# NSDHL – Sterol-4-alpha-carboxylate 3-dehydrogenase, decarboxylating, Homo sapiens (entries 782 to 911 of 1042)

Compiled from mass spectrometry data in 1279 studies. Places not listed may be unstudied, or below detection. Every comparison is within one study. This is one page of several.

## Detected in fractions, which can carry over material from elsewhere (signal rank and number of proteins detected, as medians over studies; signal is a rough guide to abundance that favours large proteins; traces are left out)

  K562 cells, lysosomes [no. 690 of 3700 (1 study)]
  K562 cells, mitochondria [no. 630 of 3100 (1 study)]
  trophectoderm stem cells, nanovesicles [no. 530 of 2100 (1 study)]
  HEK293 cells, nucleoplasm [no. 740 of 4000 (1 study)]
  engineered vascular tissue, ECM-enriched extract (guanidine) [no. 1000 of 7800 (1 study)]
  HEK293F cells, cytoplasm [no. 890 of 5700 (1 study)]
  HEK293T cells, FUS droplets [no. 580 of 2400 (1 study)]
  pancreatic cancer cell lines, cell surface [no. 710 of 3600 (1 study)]
  iPSC-derived cortical neurons, insoluble fraction [no. 680 of 3200 (1 study)]
  NGP cells, plasma membrane [no. 920 of 5500 (1 study)]
  SH-SY5Y cells, extracellular neuromelanin-like granules [no. 540 of 1900 (1 study)]
  MIA PaCa-2 cells, membranes [no. 610 of 2300 (1 study)]
  PC-3 cells, extracellular vesicles [no. 770 of 3600 (1 study)]
  U2OS cells, mitochondria [no. 600 of 2100 (1 study)]
  HCT116 cells, membranes [no. 830 of 3800 (1 study)]
  virions (Zaire ebolavirus with Homo sapiens) [no. 780 of 3300 (1 study)]
  Caco-2 cells, membranes [no. 700 of 2600 (1 study)]
  neuroblastoma xenograft, plasma membrane [no. 900 of 4300 (1 study)]
  iPSC-derived cardiac fibroblast matrix, decellularized extracellular matrix [no. 1000 of 5700 (1 study)]
  HCT116 cells, mitochondria [no. 730 of 2700 (1 study)]
  fibroblasts, organelles (Homo sapiens with Murine respirovirus) [no. 1200 of 6700 (1 study)]
  fibroblasts, organelles [no. 1200 of 6700 (1 study)]
  K562 cells, NP-40-soluble fraction [no. 1100 of 5400 (1 study)]
  brain white matter, myelin [no. 1000 of 4600 (1 study)]
  ASC52telo cells, extracellular vesicles [no. 940 of 3700 (1 study)]
  liver, low-speed pellet [no. 970 of 3600 (1 study)]
  LAPC-4 cells, extracellular vesicles [no. 1200 of 5600 (1 study)]
  U2OS cells, mitochondria-enriched membranes [no. 1000 of 3900 (1 study)]
  fibroblasts, nucleus [no. 1400 of 6600 (1 study)]
  naive pluripotent stem cells, chromatin [no. 1300 of 5600 (1 study)]
  fibroblasts, nucleus (Homo sapiens with Murine respirovirus) [no. 1400 of 6600 (1 study)]
  A549 cells, late endosomes (Homo sapiens with Influenza A virus) [no. 1500 of 7200 (1 study)]
  NBL-S cells, plasma membrane [no. 1200 of 4800 (1 study)]
  HEK293 cells, soluble fraction [no. 1200 of 4300 (1 study)]
  A549 cells, early endosomes (Homo sapiens with Influenza A virus) [no. 1600 of 7400 (1 study)]

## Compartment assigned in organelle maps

  endoplasmic reticulum [Flp-In 293 cells, MRC-5 cells, fibroblasts, HFFF2 cells, U2OS cells, HEK293 cells, THP-1 cells, iNeurons, CFBE41o- cells, A549 cells]

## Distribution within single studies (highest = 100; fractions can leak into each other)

  BT-549 cells 100, HCC70 cells 97, HCC1187 cells 80, MCF7 cells 64, down to SK-BR-3 cells 40
  SUM149PT cells 100, MCF7 cells 75, BT-20 cells 68, HCC38 cells 62, down to T47D cells 46
  MDA-MB-468 cells 100, BT-549 cells 89, HCC2157 cells 66, MDA-MB-453 cells 65, down to HCC1599 cells 41
  hepatocytes 100, hepatic stellate cells 34, liver sinusoidal endothelial cells 30, Kupffer cells 9
  HT-29 cells 100, induced pluripotent stem cells 54, RKO cells 31
  embryonic stem cells 100, embryoid bodies 77, foreskin fibroblasts 54
  HL-60 cells 100, MOLM-13 cells 86, MV4-11 cells 83, U-937 cells 79, down to THP-1 cells 23
  SK-MEL-3 cells 100, SK-MEL-1 cells 82, G-361 cells 77, SH-4 cells 74, down to A375 cells 23
  Kasumi-10 cells 100, ALL-PO cells 85, BE-13 cells 80, CCRF-SB cells 78, down to MHH-CALL-3 cells 43
  COR-L24 cells 100, KYSE-270 cells 79, SU.86.86 cells 41, TT cells 38
  PNT2 cells membranes 100, Caco-2 cells membranes 40, SK-BR-3 cells membranes 31
  fractions of trophectoderm stem cells: nanovesicles 100, whole 38, extracellular vesicles 19
  HEK293T cells 100, U2OS cells 96, RPE1 cells 67, HCT116 cells 54
  HuH-1 cells 100, HuH-6 cells 69, PH5CH hepatocytes 68, Hep3B cells 66, down to HLF cells 43
  MCF7 cells 100, BLM cells 77, SK-MEL-147 cells 68, Jurkat cells 67, down to SK-MEL-2 cells 36
  PANC-1 cells 100, Panc 10.05 cells 70, SW1990 cells 62, HPAC cells 48, down to MIA PaCa-2 cells 32
  HuH-1 cells 100, Huh-6 cells 69, PH5CH cells 67, Hep3B cells 65, down to HLF cells 43
  JHOC-5 cells 100, CaOV3 cells 83, NIH:OVCAR-3 cells 75, OVSAHO cells 67, down to KURAMOCHI cells 38
  fractions of neural stem cells: cytosol 100, whole 89, nucleus 43
  K562 cells 100, NOMO-1 cells 46, MOLM-16 cells 44
  BT-549 cells 100, MCF10A cells 47, MDA-MB-231 cells 37
  fractions of HEK293T cells: REEP5-positive ER membrane vesicles 100, microsomes 11, whole 4
  fractions of HEK293T cells: SEC61b-positive ER membrane vesicles 100, microsomes 14, whole 6
  fractions of MDA-MB-231 cells: motile vesicles 100, large extracellular vesicles 74, blebbisomes 64, small extracellular vesicles 15

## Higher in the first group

  gemcitabine plus JNK-IN-8 vs gemcitabine alone, in human A375 melanoma cells: 1.5x (n=3)
  NS1 G184R vs NS1 G184 virus (F103/M106 background), in human A549 cells: 1.6x (n=6)
  adrenocortical tumour vs normal adrenal tissue, in adrenal gland tissue from children: 2.6x (n=32)
  osteogenic induction for 14 days vs growth medium (day 0), mock control cells, in human ASC/TERT1 adipose-derived mesenchymal stem cells carrying an empty vector: 2x (n=3)
  EBV infection (2 days) vs uninfected, in primary B cells isolated from human peripheral blood and cultured: 2.2x (n=3)
  EBV infection (4 days) vs uninfected, in primary B cells isolated from human peripheral blood and cultured: 2.6x (n=3)
  EBV infection (7 days) vs uninfected, in primary B cells isolated from human peripheral blood and cultured: 2.7x (n=3)
  EBV infection (14 days) vs uninfected, in primary B cells isolated from human peripheral blood and cultured: 2.8x (n=3)
  EBV infection (28 days) vs uninfected, in primary B cells isolated from human peripheral blood and cultured: 2.7x (n=3)
  adipogenic differentiation (14 days) vs undifferentiated, in human bone marrow-derived mesenchymal stromal cells expanded in culture: 2.1x (n=5)
  triple-negative breast tumor vs matched adjacent non-tumor tissue, in surgically resected breast tissue from patients with triple-negative breast cancer: 1.7x (n=9)
  BT-549 triple-negative breast cancer cells vs non-tumorigenic MCF-10A cells, in human BT-549 breast cancer cells vs human MCF-10A breast epithelial cells: 2.2x (n=9)
  development group (neonates and infants) vs children and adults, in brain microvessels isolated from post-mortem human cortex: 1.7x (n=10)
  96 h after BCR stimulation vs before stimulation, in primary chronic lymphocytic leukemia B cells from peripheral blood of patients, cultured ex vivo: 3.6x (n=6)
  primary colorectal cancer tumour vs normal colon tissue, in formalin-fixed paraffin-embedded tissue from colorectal cancer patients: 1.5x (n=16)
  differentiated cells vs stem cells, in differentiated epithelial cells of human colon organoids grown in vitro vs stem cells of human colon organoids grown in vitro: 1.9x (n=3)
  colorectal adenocarcinoma vs matched benign colonic mucosa, in colorectal adenocarcinoma tissue of colorectal cancer patients vs colonic mucosa of colorectal cancer patients: 1.9x (n=15)
  1% O2 vs 20% O2 for 7 days, in primary human coronary artery endothelial cells cultured for 7 days: 2.1x (n=5)
  Torin plus ATR inhibitor vs Torin alone, in cultured human cells (FamC set): 1.5x (n=4)
  Torin plus ATR inhibitor vs Torin alone, in cultured human cells (FamB set): 1.4x (n=4)
  STM METTL3 inhibitor vs DMSO, in cultured human cells: 1.8x (n=4)
  rosiglitazone vs solvent control, in adipocytes differentiated in culture from stromal vascular fraction cells of human subcutaneous adipose tissue: 9x (n=7)
  neoplastic parenchyma vs histologically healthy acinar parenchyma, in microdissected parenchymal regions of pancreas from pancreatic ductal adenocarcinoma patients: 3.1x (n=9)
  chloroquine vs untreated, in human Hap1 cells: 1.5x (n=2)
  CSC-enriched spheroids in serum-free 3D culture vs adherent parental cells in serum-containing medium, in human HCT116 colorectal cancer cells: 7.2x (n=3)
  E326K GCase overexpression vs empty vector, in human Flp-In T-REx HEK293 cells inducibly expressing V5-FLAG-tagged GCase or empty vector: 1.4x (n=2)
  MRPS27 knockout vs wild type, in human HEK293 cells: 1.6x (n=4)
  MG132 vs DMSO in cysteine-free medium, in human HEK293T cells: 2.1x (n=4)
  14 days on 3D PDMS scaffolds vs day 0, in CD34-positive hematopoietic stem cells from mobilized peripheral blood of healthy donors, expanded in vitro: 2.3x (n=4)
  day 12 of hepatogenic differentiation vs day 0 undifferentiated, in human induced pluripotent stem cells undergoing hepatogenic differentiation: 1.7x (n=4)
  HCMV infection (72 h) vs mock, in wild-type cells, in human HFF-1 foreskin fibroblasts: 1.9x (n=4)
  HCMV infection (72 h) vs mock, in ZAP knockout cells, in human HFF-1 foreskin fibroblasts: 1.7x (n=4)
  ionizing radiation-induced senescence vs proliferating cells, in human hTERT RPE-1 retinal pigment epithelial cells: 1.5x (n=4)
  MERS-CoV infection (24 h) vs mock, in human Huh7 hepatoma cells: 1.4x (n=3)
  PHLDA1 silencing vs control shRNA, in human IMR-32 neuroblastoma cells stably transduced with shRNA lentivirus: 1.5x (n=5)
  replicative senescent vs proliferative, in NP-40-insoluble fraction of human IMR90 lung fibroblasts: 1.8x (n=4)
  replicative senescent vs proliferative, both ATP-supplemented, in NP-40-insoluble fraction of human IMR90 lung fibroblasts: 1.8x (n=4)
  serum starvation (0.01% FBS, 1 day) vs complete medium, in proliferative early-passage human IMR90 lung fibroblasts: 2.5x (n=3)
  ATG12 knockout vs wild type, in day-12 induced neurons derived from human H9 embryonic stem cells: 1.7x (n=3)
  ATG12 knockout vs wild type, in human H9 embryonic stem cell-derived induced neurons at day 20 of differentiation: 1.5x (n=4)
  lesional vs non-lesional skin of psoriasis patients, in laser-microdissected inner epidermis (excluding stratum corneum) of human skin biopsies: 2x (n=8)
  lesional psoriasis skin vs healthy control skin, in laser-microdissected inner epidermis (excluding stratum corneum) of human skin biopsies: 2.2x (n=8)
  day 60 vs day 5 of maturation, cTnC D65A mutant, in human iPSC-derived cardiomyocytes: 2.4x (n=3)
  day 17 of differentiation vs day 0, in human induced pluripotent stem cells differentiated into keratinocytes in culture: 1.6x (n=5)
  day 5 vs day 0 of doxycycline-induced NGN3 differentiation, in human NGN3-inducible iPSC-derived neurons (NGN3m line) differentiated in culture: 1.8x (n=3)
  day 5 vs day 3 of doxycycline-induced NGN3 differentiation, in human NGN3-inducible iPSC-derived neurons (NGN3m line) differentiated in culture: 1.5x (n=3)
  day 4 of differentiation vs day 0 iPSCs, in human Ff-I01 iPSCs differentiated into hepatocyte-like cells in 2D culture: 3x (n=2)
  day 7 of differentiation vs day 0 iPSCs, in human Ff-I01 iPSCs differentiated into hepatocyte-like cells in 2D culture: 4.2x (n=3)
  day 9 of differentiation vs day 0 iPSCs, in human Ff-I01 iPSCs differentiated into hepatocyte-like cells in 2D culture: 3.7x (n=3)
  day 11 of differentiation vs day 0 iPSCs, in human Ff-I01 iPSCs differentiated into hepatocyte-like cells in 2D culture: 3.5x (n=3); this study has 3 more such comparisons
  CDS2 knockout vs control sgRNA, in human K562 leukemia cells: 1.5x (n=4)
  ATP6V1E1 knockdown vs non-targeting control, in lysosomes isolated by Lyso-IP from human K562 CRISPRi cells (total lysosomal extract): 2x (n=3)
  differentiation day 4 (96 h) vs proliferating myoblasts (day -1), in immortalized human KM155C25 skeletal muscle satellite cells: 1.4x (n=3)
  hepatocellular carcinoma vs intrahepatic cholangiocarcinoma on normal liver, in fresh-frozen tumour tissue from patients with liver or bile duct cancers: 2.9x (n=6)
  10 nM R1881 vs ethanol vehicle, in human LNCaP cells grown in charcoal-stripped serum medium: 2.6x (n=3)
  compound T (48 h) vs DMSO, in human LNCaP cells: 1.5x (n=3)
  day 15 of differentiation vs day 0, wild type, in human LUHMES cells differentiated towards neurons in culture: 1.7x (n=3)
  CL1-5 cell line vs CL1-0 cell line, in membrane proteins from human lung adenocarcinoma cell lines: 1.7x (n=3)
  squamous cell carcinoma vs adenocarcinoma, in primary non-small cell lung tumours from patients: 1.7x (n=24)
  TGF-β1 (10 days) vs untreated, in human MCF10A cells: 1.3x (n=2)
  co-culture with neural progenitor cells vs spheroids alone, in human MCF-7 breast cancer cells FACS-sorted from 3D spheroids: 1.4x (n=4)
  long-term estrogen-deprived (LTED) vs parental, both serum-starved and unstimulated, in human MCF7 breast cancer cells: 2.9x (n=3)
  tamoxifen-resistant (TAMR) vs parental, both serum-starved and unstimulated, in human MCF7 breast cancer cells: 2.5x (n=3)
  long-term estrogen-deprived (LTED) cells in their own estrogen-free medium vs parental cells in normal medium, in human MCF7 breast cancer cells: 3x (n=3)
  tamoxifen-resistant (TAMR) cells with 4-hydroxytamoxifen vs parental cells in normal medium, in human MCF7 breast cancer cells: 2.6x (n=3)
  long-term estrogen deprivation vs parental regular medium, in human MCF7 breast cancer cells: 2.9x (n=3)
  cisplatin-resistant vs cisplatin-sensitive, in human MDA-MB-231 triple-negative breast cancer cells: 2x (n=3)
  palbociclib (7 days) vs DMSO, in serum-containing medium, in human MDA-MB-231 breast cancer cells: 1.8x (n=2)
  palbociclib (7 days) vs DMSO, serum-free medium for the last 24 h, in human MDA-MB-231 breast cancer cells: 1.5x (n=3)
  doxycycline-induced EWSR1-FLI1 knockdown vs untreated, in human MHH-ES-1 Ewing sarcoma cells with doxycycline-inducible EWSR1-FLI1 shRNA: 1.6x (n=3)